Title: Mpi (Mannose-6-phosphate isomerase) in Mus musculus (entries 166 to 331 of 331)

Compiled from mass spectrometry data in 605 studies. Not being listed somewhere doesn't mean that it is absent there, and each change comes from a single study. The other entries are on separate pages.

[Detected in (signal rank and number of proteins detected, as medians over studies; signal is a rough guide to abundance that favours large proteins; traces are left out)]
cytotoxic T cells: no. 2700 of 6800 (3 studies, 2300 to 4500)
preosteoclasts: no. 2500 of 5600 (1 study)
kidney glomerulus: no. 3100 of 8800 (1 study)
morula: no. 1900 of 3300 (1 study)
bone marrow pro/pre-B cells: no. 2200 of 4200 (1 study)
N9 microglia: no. 2700 of 6300 (1 study)
sublingual gland: no. 2100 of 3900 (1 study)
reprogrammed hepatocytes: no. 2100 of 3800 (1 study)
skin: no. 2600 of 5500 (2 studies, 1700 to 3500)
C2C12 cells: no. 2700 of 6100 (2 studies, 2500 to 3000)
lung fibroblasts: no. 3000 of 7100 (1 study)
inhibitory forebrain neurons: no. 2200 of 3800 (1 study)
intestinal organoids: no. 2600 of 5300 (2 studies, 2100 to 3100)
mammary tumor cells: no. 1900 of 2700 (1 study)
skin fibroblasts: no. 2600 of 5400 (1 study)
ML-1 cells: no. 3000 of 7000 (1 study)
bEnd.3 cells: no. 2700 of 5300 (2 studies, 2400 to 2900)
B16-F10 cells: no. 3200 of 7400 (1 study)
CLU177 cells: no. 2400 of 4100 (1 study)
LM3 cells: no. 2800 of 5800 (1 study)
cortical thymic epithelial cells: no. 2000 of 2900 (1 study)
tenocytes: no. 2900 of 6200 (1 study)
glomerular endothelial cells: no. 2400 of 4000 (1 study)
neural progenitor cells: no. 2600 of 4600 (2 studies, 1200 to 3900)
bone marrow-derived macrophages: no. 3000 of 6300 (5 studies, 2800 to 3200)
spinal cord stem cell cultures: no. 2600 of 4900 (1 study)
oocytes: no. 2600 of 4700 (2 studies, 1700 to 3500)
NIH-3T3 cells: no. 2900 of 5800 (4 studies, 910 to 3400)
MII oocytes: no. 2400 of 3800 (2 studies, 1200 to 3600)
liver sinusoidal endothelial cells: no. 3100 of 6500 (1 study)
Hepa 1-6 cells: no. 3000 of 6100 (2 studies, 2700 to 3300)
subcutaneous adipose tissue: no. 3000 of 6200 (2 studies, 2300 to 3700)
activated CD4+ T cells: no. 2700 of 4800 (1 study)
AML cells: no. 2900 of 5600 (1 study)
NSC-34 cells: no. 3100 of 6300 (1 study)
Hoxb8 progenitor cells: no. 2700 of 4800 (1 study)
RAW264.7 cells: no. 2900 of 5300 (3 studies, 2700 to 3800)
preMegE bone marrow progenitors: no. 2600 of 4200 (1 study)
alveolar macrophages: no. 2600 of 4000 (1 study)
visceral adipose tissue: no. 3200 of 6300 (2 studies, 2600 to 3900)
blastocyst: no. 2700 of 4200 (1 study)
activated splenocytes: no. 2900 of 5000 (1 study)
8-cell embryo: no. 2600 of 3900 (2 studies, 1600 to 3600)
MEF cells: no. 3000 of 5100 (1 study)
lung tumor: no. 3100 of 5500 (1 study)
preCFU-E bone marrow progenitors: no. 2800 of 4400 (1 study)
immortalized bone marrow-derived macrophages: no. 2600 of 3900 (4 studies, 1800 to 3200)
fibroblasts: no. 3400 of 6400 (2 studies, 3000 to 3800)
activated B cells: no. 3700 of 7800 (2 studies, 3100 to 4300)
CD8+ T cells: no. 3500 of 6900 (8 studies, middle half 3400 to 3800)
MutuDC cells: no. 3400 of 6400 (1 study)
Th2 cells: no. 3600 of 7200 (2 studies, 3000 to 4200)
MIN6 cells: no. 4000 of 8300 (1 study)
splenic red pulp macrophages: no. 3500 of 6400 (1 study)
Pfa1 cells: no. 2800 of 4100 (1 study)
aorta: no. 3000 of 4800 (1 study)
pancreatic epithelial cells: no. 3200 of 5400 (1 study)
forebrain: no. 3800 of 7600 (1 study)
naive CD4+ T cells: no. 3000 of 4500 (1 study)
mast cells: no. 3600 of 6600 (1 study)
γδT17 cells: no. 3500 of 6100 (1 study)
peritoneal macrophages: no. 3700 of 6800 (1 study)
pancreatic cancer cells: no. 3800 of 7100 (1 study)
B cells: no. 3800 of 6800 (2 studies, 3500 to 4000)
spleen B cells: no. 3600 of 5900 (2 studies, 3300 to 3800)
pancreatic cancer organoids: no. 3300 of 5100 (1 study)
gonadal white adipocytes: no. 4100 of 7600 (1 study)
macrophages: no. 3500 of 5500 (2 studies, 3200 to 3900)
mammary xenograft tumor (Homo sapiens with Mus musculus): no. 4400 of 8300 (1 study)
CD4+ T cells: no. 4000 of 6600 (6 studies, 3300 to 4700)
hippocampal graft (Homo sapiens with Mus musculus): no. 4400 of 7600 (1 study)
small cell lung cancer cells: no. 3800 of 5700 (1 study)
T cells: no. 4400 of 7400 (1 study)
LLC cells: no. 3700 of 5500 (1 study)
mIMCD3 cells: no. 3800 of 5400 (1 study)
blood myeloid cells: no. 4000 of 6000 (1 study)

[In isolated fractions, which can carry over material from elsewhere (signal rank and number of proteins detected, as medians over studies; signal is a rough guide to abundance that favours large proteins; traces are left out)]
heart, membranes: no. 500 of 4900 (1 study)
stem cells, chromatin: no. 540 of 4600 (1 study)
skeletal muscle, cytosol: no. 320 of 1500 (1 study)
skeletal muscle, soluble fraction: no. 470 of 3100 (1 study)
gastrocnemius muscle, soluble fraction: no. 580 of 4300 (1 study)
striatum, synaptosomes: no. 830 of 7800 (1 study)
cortical neuron neurites, neurites: no. 760 of 4500 (1 study)
heart left ventricle, soluble fraction: no. 900 of 5500 (1 study)
cerebral cortex, cytosol: no. 1100 of 8200 (1 study)
hippocampus, cytosol: no. 1200 of 7800 (1 study)
liver, membranes: no. 830 of 3500 (1 study)
heart, mitochondria: no. 810 of 3000 (1 study)
cortical neuron soma, soma: no. 1400 of 5800 (1 study)
cerebral cortex, synaptoneurosomes: no. 1900 of 8600 (1 study)
cerebral cortex, synaptosomes: no. 2000 of 8100 (1 study)
bone marrow, cytoplasm: no. 2200 of 8000 (1 study)
brain microvessels, microvascular fragments: no. 2400 of 9100 (1 study)

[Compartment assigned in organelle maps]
cytosol: kidney, liver, tibialis anterior muscle

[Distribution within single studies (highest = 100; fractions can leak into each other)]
brain 100, kidney 74, liver 55
microglia 100, BV-2 cells 29, cultured microglia 24
heart 100, skeletal muscle 84, brain 27, large intestine 25, down to lung 10
sciatic nerve 100, dorsal spinal cord 74, dorsal root ganglion 34, paw skin 20
fractions of neural stem cells: cytosol 100, whole 53, nucleus 6

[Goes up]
secreted proteins in concentrated culture supernatant of mouse 9091 pancreatic cancer cells | trametinib plus nintedanib (3 days) vs untreated | 1.9x (n=3)
secreted proteins in concentrated culture supernatant of mouse 9091 pancreatic cancer cells | trametinib plus nintedanib (7 days) vs untreated | 2x (n=3)
splenic CD23+ B cells from mice, purified and stimulated in vitro | TLR9 ligand added vs none, in wild-type B cells stimulated with anti-IgM and anti-CD40 | 1.6x (n=4)
splenic CD23+ B cells from mice, purified and stimulated in vitro | TLR9 ligand added vs none, in Rock1 knockout B cells stimulated with anti-IgM and anti-CD40 | 1.6x (n=4)
brain of C57BL/6J mice | 4 weeks vs 1 week of age | 1.7x (n=9)
mini-gut organoids grown from mouse Lgr5+ intestinal stem cells in Matrigel | differentiated enterocyte-like state (Wnt inhibition with IWP-2) vs crypt-like state (Wnt stimulation with CHIR99021) | 2x (n=3)
mini-gut organoids grown in Matrigel from mouse Lgr5+ intestinal stem cells | differentiated (Wnt inhibition, IWP-2) vs crypt-like (Wnt stimulation, CHIR99021) | 2x (n=3)
livers of adult female mice after 24 h fasting | hepatocyte Tsc1 knockout with RagA GTP vs wild type | 1.3x (n=4)
cytoplasmic fraction of livers from 3-month-old C57BL/6 mice | hepatocyte-specific Atg7 knockout vs control | 2.1x
cytoplasmic fraction of livers from 3-month-old C57BL/6 mice | hepatocyte Atg7 knockout with p62 S351A vs control | 1.8x
cytoplasmic fraction of livers from 3-month-old C57BL/6 mice | hepatocyte Atg7 knockout with p62 T352A vs control | 1.6x
mouse NIH-3T3 fibroblasts | valinomycin with oleic acid vs valinomycin alone | quantified only in Valinomycin + oleic acid (n=3)
pancreatic islets of female mice | beta-cell Vps41 knockout vs floxed control | 1.7x (n=3)
sorted male germ cells from mouse testis | early pachytene vs zygotene spermatocytes | 2x (n=3)

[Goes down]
primary B cells from mouse lymph nodes | activated vs naive | 1.7x (n=3)
CD19+ B cells sorted from lymph nodes of adult C57BL/6 mice | LPS and IL-4 (24 h) vs naive | 1.5x (n=3)
B cells purified from lymph nodes of adult C57BL/6 mice | anti-CD40 (40 h) vs naive | 1.6x (n=3)
B cells purified from lymph nodes of adult C57BL/6 mice | anti-IgM (40 h) vs naive | 1.9x (n=3)
B cells purified from lymph nodes of adult C57BL/6 mice | anti-IgM + anti-CD40 (40 h) vs naive | 1.9x (n=3)
B cells purified from lymph nodes of adult C57BL/6 mice | anti-IgM + anti-CD40 + IL-4 (40 h) vs naive | 1.5x (n=3)
blastocysts from C57BL/6J female x PWK/PhJ male mice, cultured in vitro from 8-cell embryos vs full-grown oocytes of C57BL/6J female mice | blastocyst vs full-grown oocyte | 3.2x (n=2)
C2C12 mouse myotubes | sorafenib vs DMSO | 2.2x (n=3)
CD8+ T cells from wild-type mice | CD3/CD28 stimulation for 48 h vs not stimulated, Foxk1 knockout | 1.7x (n=4)
EpCAM+ colonic epithelial cells sorted from distal colon of C57BL/6 mice | wild-type C. rodentium-attached cells (6 dpi) vs uninfected | 2.9x (n=3)
EpCAM+ colonic epithelial cells sorted from distal colon of C57BL/6 mice | CRM12 C. rodentium-attached cells (6 dpi) vs uninfected | 2.6x (n=3)
EpCAM+ colonic epithelial cells sorted from distal colon of C57BL/6 mice | C. rodentium-attached vs non-attached cells, wild-type infection at 6 dpi | 1.6x (n=3)
EpCAM+ colonic epithelial cells sorted from distal colon of C57BL/6 mice | C. rodentium-attached vs non-attached cells, CRM12 infection at 6 dpi | 1.6x (n=3)
mouse embryonic fibroblasts and early iPSC colonies during reprogramming with Yamanaka factors | CYLD-deficient vs wild-type, day 3 of reprogramming | 2.6x (n=3)
mouse embryonic fibroblasts and early iPSC colonies during reprogramming with Yamanaka factors | CYLD-deficient vs wild-type, day 4 of reprogramming | 4.3x (n=3)
hearts of 26-day-old Bud23 fl/fl mice | Bud23 knockout (Mck-Cre) vs Cre-negative littermate control | 1.6x (n=3)
heart of young mice | cardiac-specific Cox10 knockout vs wild type | 1.6x (n=5)
heart tissue of mice | Barth syndrome model vs wild type, both given solvent | 2.4x (n=3)
hearts of mice | Rbm20-R636Q homozygous (DCM) vs wild type, both given PBS | 1.6x (n=4)
immortalized bone-marrow-derived macrophages from mice | transfected Kdo2-lipid A (1 ng/mL, 24 h) vs untreated | 5.9x (n=3)
immortalized mouse macrophages (wild type) | LPS (6 h) vs untreated | 2.1x (n=3)
immortalized mouse macrophages (wild type) | LPS (24 h) vs untreated | 1.7x (n=3)
immortalized mouse macrophages with CRISPR MARCKS knockout | LPS (6 h) vs untreated, in MARCKS knockout cells | 1.7x (n=3)
immortalized mouse macrophages with CRISPR MARCKS knockout | LPS (24 h) vs untreated, in MARCKS knockout cells | 1.6x (n=3)
intestinal epithelial cells isolated from the colon of mice | wild-type Citrobacter rodentium infection vs uninfected | 1.5x (n=2)
mouse embryonic fibroblast (MEF) cells | osmotic stress (sucrose 450 mosm/L, 24 h) vs control medium, both mock transfected | 2.2x (n=5)
mouse embryonic fibroblast (MEF) cells | osmotic stress (sucrose 450 mosm/L, 24 h) vs control medium, both Bpgm knockdown | 1.7x (n=5)
CD11b-positive microglia isolated from cerebrum of mice | APP NL-G-F knock-in vs wild type, 12 months old | 2x (n=3)
oocyte-like cells (mini-oocytes) induced in culture from mouse embryonic stem cells vs fully grown oocytes collected from ovaries of mice | 4F mini-oocytes (day 21) vs in vivo fully grown oocytes | 14x (n=3)
oocyte-like cells (mini-oocytes) induced in culture from mouse embryonic stem cells vs fully grown oocytes collected from ovaries of mice | 8F mini-oocytes (day 21) vs in vivo fully grown oocytes | 10x (n=3)
mouse oocytes and preimplantation embryos | morula vs 8-cell embryo | 1.6x (n=3)
right ventricle of mice | Pkp2 conditional knockout vs control | 1.3x (n=5)
subcutaneous white adipose tissue of adult male C57BL/6 mice | high-fat diet vs control diet | 1.8x (n=6)
testis of 11-month-old male mice | human aromatase overexpression (AROM+) vs wild type | 2.2x (n=3)
testes of adult mice | Mov10l1 conditional knockout vs littermate control | 1.6x (n=5)
testis of six-week-old male C57 mice | NHWD870 (4 mg/kg, 3 weeks) vs untreated | 1.3x (n=3)

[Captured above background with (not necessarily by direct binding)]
streptavidin pull-downs from striatum of adult mice with APEX2 expressed in dopaminergic neurons | APEX2 labeling vs APEX2-negative control | quantified only in Str APEX2 (n=4)
streptavidin pull-downs of APEX2-biotinylated proteins from the striatum of adult mice with Anxa1-Cre-targeted dopamine axons | Anxa1-Cre APEX2 pull-down vs Cre-negative control, Lrrk2 G2019S vehicle | quantified only in G2019S vehicle (n=3)

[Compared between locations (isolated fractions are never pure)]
Mus musculus | isolated brain endothelial cells vs full brain tissue | 2.4x lower (n=4)
Mus musculus | GFP-positive interneurons vs GFP-negative cells, both from sham mice | 2.2x lower (n=6)
Mus musculus | GFP-positive interneurons vs GFP-negative cells, both sham | 2.8x lower (n=6)
Mus musculus | dorsal spinal cord vs dorsal root ganglia | 2.2x higher (n=6)
FACS-sorted cells from mouse embryonic stem cell-derived gastruloids | BFP-positive vs reporter-negative cells | 1.6x higher (n=3)
FACS-sorted cells from mouse embryonic stem cell-derived gastruloids | GFP-positive vs reporter-negative cells | 1.6x higher (n=3)
FACS-sorted cells from mouse embryonic stem cell-derived gastruloids | RFP-positive vs reporter-negative cells | 1.6x higher (n=3)
Mus musculus | kidney vs brain | 1.4x lower (n=2)
Mus musculus nuclear extract | kidney vs liver, ZT7 | 3.4x higher (n=3)
Mus musculus | liver vs brain | 1.8x lower (n=2)
Mus musculus | liver vs brain | 1.6x lower (n=2)
Mus musculus nuclear extract | lung vs liver, ZT7 | 6.7x higher (n=3)
mouse neural stem cells | nucleus vs whole cell input | 9.4x lower (n=4)
mouse neural stem cells | nucleus vs cytosol | 18x lower (n=4)
heart tissue of mice | right atrium vs right ventricle | 1.9x lower (n=3)